PGA3 – Pepsin A-3 in Homo sapiens [P0DJD8]

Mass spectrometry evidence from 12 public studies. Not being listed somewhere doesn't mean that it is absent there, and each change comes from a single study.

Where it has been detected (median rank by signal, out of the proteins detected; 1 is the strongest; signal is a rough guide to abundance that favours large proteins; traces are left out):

urine; no. 41 of 2200 (5 studies, 32 to 60)
esophagus; no. 910 of 4700 (2 studies, 610 to 1200)
semen; no. 780 of 1800 (1 study)
oocytes; no. 1000 of 1900 (1 study)

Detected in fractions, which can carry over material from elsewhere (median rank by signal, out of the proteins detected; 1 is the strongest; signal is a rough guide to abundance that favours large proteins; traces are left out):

stomach, ultrafiltrate fraction (<10 kDa); no. 28 of 410 (1 study)
stomach, ultrafiltrate below 10 kDa; no. 110 of 1700 (1 study)
gastric mucus, mucus; no. 210 of 970 (1 study)
myotubes, culture medium; no. 610 of 2500 (1 study)